== Ubiquilin 1 (UBQLN1), Felis catus ==

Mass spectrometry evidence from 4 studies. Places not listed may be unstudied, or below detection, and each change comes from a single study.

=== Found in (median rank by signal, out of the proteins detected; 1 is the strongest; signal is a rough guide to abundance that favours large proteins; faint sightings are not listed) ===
connective tissue | #380 of 1800 (1 study)
renal medulla | #1000 of 2400 (1 study)
blood serum | #950 of 1600 (1 study)
renal cortex | #1200 of 2600 (1 study)
oocytes | #1800 of 3200 (1 study)